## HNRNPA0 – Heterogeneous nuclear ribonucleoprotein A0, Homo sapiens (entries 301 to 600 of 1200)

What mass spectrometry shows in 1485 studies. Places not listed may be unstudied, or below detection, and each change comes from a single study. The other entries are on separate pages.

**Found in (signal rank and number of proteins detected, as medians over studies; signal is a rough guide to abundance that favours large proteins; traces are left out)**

breast cell lines | rank 320 of 2300 (1 study)
colon cancer cells | rank 520 of 6100 (1 study)
KM12SM cells | rank 540 of 6700 (1 study)
OCI cells | rank 360 of 2900 (1 study)
liver metastasis | rank 560 of 7000 (1 study)
iPSC-derived neural stem cells (Homo sapiens with Dengue virus) | rank 260 of 1500 (1 study)
iPSC-derived astrocytes (Homo sapiens with JC polyomavirus) | rank 580 of 7600 (1 study)
SeAx cells | rank 400 of 3500 (1 study)
HFF-1 cells | rank 460 of 4700 (4 studies, 170 to 820)
SW1463 cells | rank 630 of 8600 (1 study)
SK-MEL-28 cells | rank 570 of 7000 (2 studies, 510 to 620)
SU-DIPGXIII cells | rank 350 of 2600 (1 study)
CD8+ T cell clones | rank 360 of 2800 (1 study)
LS174T cells | rank 470 of 4700 (2 studies, 270 to 670)
HUVEC | rank 540 of 6300 (6 studies, 200 to 1600)
BT40 cells | rank 470 of 4600 (1 study)
lung microvascular endothelial cells | rank 470 of 4600 (1 study)
HPNE cells | rank 480 of 4900 (1 study)
monocyte-derived mature dendritic cells | rank 430 of 3900 (1 study)
iPSC-derived midbrain dopaminergic neurons | rank 570 of 6800 (2 studies, 450 to 680)
dentate gyrus | rank 480 of 4900 (1 study)
ACHN cells | rank 410 of 3400 (1 study)
A431 cells | rank 540 of 6200 (4 studies, 340 to 750)
NT2-D1 cells | rank 480 of 4800 (1 study)
stem cell-derived cardiomyocyte aggregates | rank 440 of 4000 (1 study)
HEK293T cells (Homo sapiens with Human immunodeficiency virus 1) | rank 200 of 800 (1 study)
2102Ep cells | rank 400 of 3200 (1 study)
monocytes | rank 380 of 2900 (4 studies, 300 to 630)
MV4-11 cells | rank 560 of 6300 (6 studies, 250 to 850)
HPAF-II cells | rank 370 of 2700 (3 studies, 350 to 490)
EBC-1 cells | rank 500 of 5000 (2 studies, 440 to 560)
MO3.13 cells | rank 300 of 1800 (4 studies, 110 to 570)
monocyte-derived mature dendritic cells (Homo sapiens with Human alphaherpesvirus 2) | rank 440 of 3900 (1 study)
SW480 and SW620 cells | rank 430 of 3700 (1 study)
Caco-2 cells | rank 480 of 4500 (7 studies, 260 to 4000)
spleen | rank 410 of 3200 (1 study)
HK-2 cells (Homo sapiens with Severe acute respiratory syndrome coronavirus 2) | rank 470 of 4300 (1 study)
SCC61 cells | rank 410 of 3300 (1 study)
lung endothelial cells | rank 660 of 8500 (1 study)
tumor interstitial fluid | rank 270 of 1400 (2 studies, 210 to 330)
liver endothelial cells | rank 660 of 8400 (1 study)
iPSC-derived neural stem cells | rank 280 of 1500 (1 study)
liver sinusoidal endothelial cells | rank 600 of 6800 (1 study)
HT-29 cells | rank 610 of 7100 (6 studies, 380 to 1900)
iPSC-derived astrocytes | rank 600 of 6800 (4 studies, 73 to 1200)
iPSC-derived midbrain progenitor cells | rank 600 of 6700 (1 study)
cardiac endothelial cells | rank 680 of 8400 (1 study)
RKO cells | rank 540 of 5200 (9 studies, middle half 490 to 930)
astrocytes (Homo sapiens with Human immunodeficiency virus 1 with Severe acute respiratory syndrome coronavirus 2) | rank 550 of 5600 (1 study)
Capan-2 cells | rank 360 of 2400 (3 studies, 300 to 420)
AML cells | rank 570 of 5800 (4 studies, 82 to 2400)
AC16 cells | rank 600 of 6500 (2 studies, 370 to 820)
H1944 cells | rank 380 of 2700 (1 study)
UMRC-2 cells | rank 360 of 2400 (1 study)
AMO-1 cells | rank 470 of 3900 (2 studies, 260 to 680)
skin mast cells | rank 400 of 2900 (1 study)
MM.1S cells | rank 560 of 5600 (8 studies, middle half 300 to 780)
kidney endothelial cells | rank 690 of 8500 (1 study)
lung adenocarcinoma cells | rank 630 of 7100 (2 studies, 340 to 930)
KBM-7 cells | rank 650 of 7500 (1 study)
T24 cells | rank 500 of 4400 (4 studies, 320 to 1000)
iPSC-derived retinal pigment epithelium | rank 650 of 7600 (1 study)
THP-1 cells | rank 520 of 4600 (18 studies, middle half 330 to 660)
air-liquid interface bronchial epithelial cultures (Homo sapiens with Rhinovirus C) | rank 330 of 1900 (1 study)
Panc-1 cells | rank 560 of 5300 (9 studies, middle half 380 to 700)
A549-hACE2 cells (Homo sapiens with Severe acute respiratory syndrome coronavirus 2) | rank 620 of 6700 (1 study)
HEL cells | rank 570 of 5500 (1 study)
MCF7 cells | rank 500 of 4200 (36 studies, middle half 300 to 730)
Kasumi-1 cells | rank 510 of 4500 (3 studies, 160 to 1100)
A549 cells (Homo sapiens with Human adenovirus C serotype 5) | rank 580 of 5600 (1 study)
BEAS-2B cells | rank 550 of 5100 (2 studies, 400 to 710)
K562 cells | rank 590 of 5900 (24 studies, middle half 320 to 890)
CD8+ CAR-T cells | rank 620 of 6400 (1 study)
HL-60 cells | rank 520 of 4600 (6 studies, 280 to 920)
RH36 cells | rank 500 of 4300 (1 study)
OVCAR-8 cells | rank 600 of 6000 (3 studies, 520 to 650)
SK-OV-3 cells | rank 450 of 3400 (6 studies, 300 to 1300)
mature monocyte-derived dendritic cells | rank 480 of 3800 (1 study)
iPSC-derived neuronal cells | rank 690 of 7600 (1 study)
mature monocyte-derived dendritic cells (Homo sapiens with human herpesvirus 2) | rank 490 of 3800 (1 study)
NB1 cells | rank 720 of 8300 (2 studies, 430 to 1000)
microglia | rank 670 of 7200 (1 study)
SF188 cells | rank 420 of 2800 (1 study)
T-ALL cells | rank 550 of 4800 (2 studies, 120 to 990)
RPMI-8226 cells | rank 560 of 4900 (3 studies, 420 to 590)
LS1034 cells | rank 710 of 7900 (1 study)
A549 cells | rank 640 of 6200 (30 studies, middle half 420 to 1200)
H441 cells | rank 710 of 7600 (3 studies, 460 to 1400)
dermal fibroblasts | rank 600 of 5300 (10 studies, middle half 420 to 940)
HaCaT cells | rank 410 of 2500 (9 studies, middle half 310 to 620)
CFPAC-1 cells | rank 380 of 2200 (2 studies, 380 to 390)
induced regulatory T cells | rank 480 of 3500 (1 study)
HSMM-C3 cells | rank 530 of 4100 (1 study)
A549-hACE2 cells | rank 680 of 6700 (1 study)
RPTEC/TERT1 cells | rank 480 of 3300 (2 studies, 390 to 570)
SK-HEP-1 cells | rank 500 of 3600 (1 study)
EGI-1 cells | rank 640 of 5800 (1 study)
cartilage chondrocytes | rank 460 of 3100 (1 study)
articular chondrocytes | rank 530 of 4000 (2 studies, 360 to 690)
ovary | rank 500 of 3600 (2 studies, 330 to 680)
pancreatic ductal adenocarcinoma cells | rank 320 of 1400 (1 study)
OECM-1 cells | rank 690 of 6700 (1 study)
NCM460 cells | rank 310 of 1300 (1 study)
luminal progenitor cells | rank 650 of 5800 (1 study)
ERα-CALUX cells | rank 580 of 4700 (1 study)
adipose-derived stem cells | rank 470 of 3100 (1 study)
umbilical vein endothelial cells | rank 550 of 4100 (6 studies, 43 to 790)
glioblastoma stem cells | rank 460 of 2900 (2 studies, 380 to 550)
MDA-MB-435 cells | rank 390 of 2000 (1 study)
astrocytes (Homo sapiens with Severe acute respiratory syndrome coronavirus 2) | rank 640 of 5600 (1 study)
JHOC-5 cells | rank 720 of 6900 (2 studies, 210 to 1200)
blood outgrowth endothelial cells | rank 790 of 8300 (1 study)
CD8+ T cells | rank 420 of 2400 (4 studies, 250 to 550)
HGEK-16 gingival keratinocytes (Homo sapiens with Aggregatibacter actinomycetemcomitans) | rank 500 of 3300 (1 study)
midbrain organoids | rank 580 of 4400 (2 studies, 190 to 970)
iPSC-derived macrophages | rank 590 of 4500 (4 studies, 250 to 1900)
UM-UC-3 cells | rank 560 of 4100 (2 studies, 470 to 660)
nasal epithelium ALI culture (Homo sapiens with Severe acute respiratory syndrome coronavirus 2) | rank 580 of 4300 (1 study)
SQ20B cells | rank 500 of 3200 (1 study)
nasal epithelium ALI culture | rank 580 of 4300 (1 study)
placental villi | rank 500 of 3200 (1 study)
colon | rank 580 of 4300 (9 studies, middle half 490 to 660)
OKF6/TERT1 cells | rank 570 of 4100 (1 study)
OMM2.3 cells | rank 510 of 3300 (1 study)
SCaBER cells | rank 650 of 5400 (1 study)
HUVEC-CS cells | rank 680 of 5900 (1 study)
articular cartilage | rank 550 of 3800 (2 studies, 360 to 740)
bone marrow plasma cells | rank 630 of 4900 (2 studies, 350 to 900)
T cells | rank 550 of 3700 (7 studies, 240 to 1300)
bronchial epithelial cells | rank 610 of 4600 (2 studies, 480 to 730)
mesenchymal stem cells | rank 620 of 4800 (4 studies, 540 to 1600)
adipose tissue mast cells | rank 490 of 3000 (1 study)
MCF10A cells | rank 530 of 3400 (11 studies, middle half 380 to 900)
vertebral bone marrow | rank 250 of 760 (1 study)
blastocyst | rank 690 of 5800 (1 study)
bone marrow mesenchymal stromal cells | rank 630 of 4800 (2 studies, 500 to 760)
pericytes | rank 730 of 6500 (1 study)
ovarian carcinoma | rank 600 of 4400 (1 study)
iPSC-derived cortical neurons | rank 670 of 5500 (2 studies, 180 to 1200)
T47D cells | rank 590 of 4300 (8 studies, middle half 360 to 1400)
U-87 MG cells | rank 780 of 7400 (3 studies, 720 to 1100)
IMR-90 cells | rank 790 of 7500 (1 study)
acute myeloid leukemia cells | rank 600 of 4300 (1 study)
Hs 766T cells | rank 450 of 2400 (2 studies, 420 to 480)
retina | rank 590 of 4100 (2 studies, 300 to 870)
coronary artery endothelial cells | rank 570 of 3900 (4 studies, 430 to 720)
WPMY-1 cells | rank 510 of 3100 (1 study)
tonsil | rank 550 of 3600 (2 studies, 420 to 680)
intermediate monocytes | rank 590 of 4100 (1 study)
striatum | rank 270 of 840 (1 study)
HGEK-16 gingival keratinocytes (Homo sapiens with Aggregatibacter aphrophilus with Aggregatibacter actinomycetemcomitans) | rank 530 of 3300 (1 study)
neuroblastoma cells | rank 480 of 2700 (2 studies, 220 to 740)
Burkitt lymphoma tumor | rank 640 of 4900 (1 study)
SNU-C5 cells (Homo sapiens with Escherichia coli) | rank 880 of 9100 (1 study)
induced hepatocytes | rank 710 of 5900 (1 study)
exocrine pancreas parenchyma | rank 460 of 2500 (1 study)
LNCaP cells | rank 650 of 5000 (8 studies, middle half 460 to 830)
umbilical cord blood | rank 440 of 2200 (1 study)
IGROV1 cells | rank 670 of 5200 (1 study)
MDA-MB-468 cells | rank 710 of 5600 (5 studies, 570 to 1100)
low-grade serous ovarian carcinoma cell lines | rank 700 of 5500 (1 study)
VL-17A cells | rank 740 of 6100 (1 study)
ovarian tumor | rank 810 of 7300 (3 studies, 460 to 850)
colon organoids | rank 550 of 3300 (3 studies, 300 to 1200)
451Lu cells | rank 600 of 4000 (1 study)
HLE-B3 cells | rank 650 of 4600 (1 study)
iPS cells | rank 550 of 3400 (5 studies, 240 to 670)
HGEK-16 gingival keratinocytes | rank 530 of 3100 (1 study)
GP2d cells | rank 760 of 6200 (1 study)
choroid plexus organoids | rank 770 of 6300 (1 study)
TEX cells | rank 800 of 6800 (1 study)
A1847 cells | rank 640 of 4400 (1 study)
Huh7 cells (Homo sapiens with Dengue virus) | rank 410 of 1800 (1 study)
RPE1 cells | rank 540 of 3000 (5 studies, 96 to 980)
HBLAK cells | rank 480 of 2400 (1 study)
A549 cells (Homo sapiens with Severe acute respiratory syndrome coronavirus 2) | rank 620 of 4100 (4 studies, 140 to 940)
neutrophils | rank 560 of 3200 (3 studies, 440 to 1100)
rectal cancer | rank 620 of 4000 (1 study)
breast tumor | rank 560 of 3200 (9 studies, middle half 410 to 690)
oral squamous cell carcinoma | rank 670 of 4600 (1 study)
urinary bladder | rank 550 of 3100 (2 studies, 420 to 680)
SNU-C5 cells | rank 900 of 8000 (1 study)
BxPC-3 cells | rank 580 of 3300 (3 studies, 360 to 590)
skin organoid epidermis | rank 850 of 7100 (1 study)
kidney tubular epithelial cells | rank 980 of 9200 (1 study)
intracellular in epithelial cells (Pseudomonas aeruginosa with Homo sapiens) | rank 660 of 4200 (1 study)
MDA-MB-231 cells | rank 660 of 4100 (40 studies, middle half 440 to 880)
chorionic villi | rank 400 of 1500 (1 study)
gingival epithelial cells | rank 350 of 1100 (1 study)
WM-266-4 cells | rank 510 of 2500 (1 study)
RT-112 cells | rank 520 of 2600 (2 studies, 230 to 810)
oral squamous cell carcinoma tissue | rank 420 of 1700 (1 study)
LNCaP-abl cells | rank 440 of 1900 (1 study)
HGEK-16 gingival keratinocytes (Homo sapiens with Aggregatibacter aphrophilus) | rank 590 of 3300 (1 study)
PANC-1 and stellate cell co-culture | rank 480 of 2200 (1 study)
prostate tumor xenograft | rank 400 of 1500 (1 study)
metastatic tumor | rank 470 of 2100 (1 study)
MKN cells | rank 490 of 2200 (1 study)
glioblastoma tumor | rank 580 of 3100 (1 study)
pancreatic β-like cell spheroids | rank 510 of 2400 (1 study)
OVSAHO cells | rank 740 of 5000 (1 study)
circulating osteoprogenitor cells | rank 560 of 2900 (1 study)
RCC4 cells | rank 840 of 6300 (1 study)
tumor pericytes | rank 790 of 5600 (1 study)
pancreatic stellate cells | rank 550 of 2800 (2 studies, 350 to 760)
GAMG cells | rank 880 of 7000 (2 studies, 460 to 1300)
lateral ganglionic eminence | rank 300 of 770 (1 study)
vertebra | rank 800 of 5700 (1 study)
endothelial colony forming cells | rank 970 of 8300 (1 study)
hepatocytes | rank 700 of 4300 (6 studies, 260 to 1700)
glioblastoma | rank 640 of 3600 (7 studies, 220 to 1500)
BPH1 cells | rank 420 of 1600 (1 study)
bronchial epithelial cells (Homo sapiens with Severe acute respiratory syndrome-related coronavirus) | rank 790 of 5400 (1 study)
placental villi (Homo sapiens with Zika virus) | rank 610 of 3200 (1 study)
dental pulp stem cells | rank 710 of 4400 (1 study)
PC-3 cells | rank 820 of 5800 (10 studies, middle half 560 to 950)
pericytes (Homo sapiens with Human immunodeficiency virus 1 with Severe acute respiratory syndrome coronavirus 2) | rank 870 of 6500 (1 study)
pancreatic neuroendocrine neoplasm | rank 900 of 7000 (1 study)
LX-2 cells | rank 920 of 7300 (2 studies, 860 to 980)
intestinal epithelial cell monolayers | rank 800 of 5500 (1 study)
thyroid gland | rank 690 of 4100 (2 studies, 640 to 740)
C1R cells | rank 510 of 2200 (1 study)
A673 cells | rank 830 of 5900 (2 studies, 420 to 1200)
lymph node | rank 490 of 2000 (1 study)
SK-MEL-239 cells | rank 740 of 4700 (1 study)
CD4+ CAR-T cells | rank 780 of 5100 (1 study)
143B cells | rank 740 of 4500 (1 study)
dorsolateral prefrontal cortex | rank 580 of 2800 (1 study)
bone marrow-derived mesenchymal stromal cells | rank 280 of 650 (1 study)
limbal epithelial stem cells | rank 700 of 4100 (1 study)
bronchial epithelial cells (Homo sapiens with Severe acute respiratory syndrome coronavirus 2) | rank 800 of 5400 (1 study)
cerebellum | rank 680 of 3700 (4 studies, 450 to 960)
DKFZ-BT40 cells | rank 830 of 5600 (1 study)
HBEC3-KT cells | rank 750 of 4600 (1 study)
olfactory neuroepithelial cells | rank 600 of 2900 (1 study)
RD cells (Homo sapiens with Enterovirus A71) | rank 560 of 2600 (1 study)
MNT-1 cells | rank 840 of 5800 (2 studies, 690 to 990)
paraganglioma | rank 650 of 3500 (1 study)
SUM159PT cells | rank 830 of 5600 (6 studies, 180 to 1400)
C3A cells | rank 650 of 3400 (1 study)
pericytes (Homo sapiens with Severe acute respiratory syndrome coronavirus 2) | rank 900 of 6500 (1 study)
proximal tubular epithelial cells | rank 890 of 6400 (1 study)
NCI-H838 cells | rank 630 of 3100 (1 study)
NCI-H1568 cells | rank 950 of 7200 (1 study)
pancreatic tumor | rank 800 of 5100 (4 studies, 420 to 1400)
epidermal keratinocytes | rank 620 of 2900 (3 studies, 590 to 660)
BJ-5ta cells | rank 910 of 6400 (1 study)
epithelial cells | rank 610 of 2900 (1 study)
prostate cancer organoids | rank 960 of 7100 (1 study)
U2OS cells | rank 790 of 4800 (20 studies, middle half 420 to 1200)
MRC-5 cells | rank 680 of 3500 (3 studies, 330 to 2700)
Ewing sarcoma xenograft tumors (Homo sapiens with Mus musculus) | rank 850 of 5600 (1 study)
hepatocyte spheroids | rank 650 of 3200 (3 studies, 200 to 1100)
T2 cells | rank 790 of 4700 (1 study)
Huh7 cells (Homo sapiens with Zika virus) | rank 490 of 1800 (1 study)
GSC456 glioblastoma stem cells | rank 960 of 7000 (1 study)
bone marrow mesenchymal progenitor cells | rank 680 of 3500 (1 study)
SK-BR-3 cells | rank 860 of 5600 (3 studies, 550 to 1800)
medial ganglionic eminence | rank 320 of 760 (1 study)
activated CD4+ T cells | rank 680 of 3400 (1 study)
HepAD38 cells | rank 770 of 4400 (1 study)
SNU-387 cells | rank 920 of 6300 (2 studies, 830 to 1000)
pancreatic ductal adenocarcinoma xenograft (Homo sapiens with Mus musculus) | rank 620 of 2800 (1 study)
esophagus | rank 800 of 4600 (4 studies, 640 to 1600)
liver spheroids | rank 720 of 3700 (2 studies, 410 to 1000)
NCI-H1650 cells | rank 680 of 3300 (1 study)
astrocytes | rank 740 of 4000 (3 studies, 680 to 790)
head and neck squamous cell carcinoma tumor | rank 1100 of 9200 (1 study)
KGN cells | rank 760 of 4100 (3 studies, 94 to 1000)
menstrual blood-derived mesenchymal stem cells | rank 420 of 1300 (1 study)
Patu-T cells | rank 620 of 2800 (1 study)
HEK293A cells | rank 790 of 4400 (1 study)
bladder cancer cell lines | rank 830 of 4900 (1 study)
QH cells | rank 710 of 3500 (1 study)
inner foreskin | rank 290 of 580 (1 study)
meibomian gland carcinoma cells | rank 740 of 3800 (1 study)
outer foreskin | rank 300 of 600 (1 study)
Hs 578T cells | rank 920 of 5600 (2 studies, 770 to 1100)
alveolar type 2 epithelial cells | rank 620 of 2600 (1 study)
pancreatic cancer cell lines | rank 730 of 3500 (1 study)
myotubes | rank 620 of 2500 (3 studies, 410 to 1200)
MDA-MB-436 cells | rank 500 of 1600 (1 study)
THP-1 macrophages | rank 860 of 4800 (9 studies, middle half 200 to 950)
transplanted colon organoids | rank 860 of 4700 (1 study)
H1299 cells | rank 1100 of 7300 (3 studies, 750 to 1100)
tumor-associated macrophages | rank 850 of 4700 (2 studies, 390 to 1300)
internal thoracic artery endothelial cells | rank 690 of 3000 (1 study)
NUGC cells | rank 600 of 2200 (1 study)
BT-474 cells | rank 960 of 5800 (4 studies, 880 to 1200)
hepatic progenitor cells | rank 730 of 3400 (1 study)
brain microvascular endothelial cells | rank 880 of 4900 (5 studies, 300 to 1100)
high-grade glioma | rank 740 of 3500 (2 studies, 380 to 1100)
Huh7 cells (Homo sapiens with Poliovirus) | rank 540 of 1800 (1 study)
hepatic stellate cells | rank 1000 of 6400 (1 study)
tumor | rank 1000 of 6200 (1 study)
adrenal gland | rank 1000 of 6300 (3 studies, 420 to 1100)
MCF7 and T47D cells | rank 1100 of 7400 (1 study)
pheochromocytoma cells | rank 770 of 3600 (1 study)
synovial fibroblasts | rank 820 of 4100 (2 studies, 500 to 1100)
exocrine pancreas | rank 990 of 5800 (2 studies, 660 to 1300)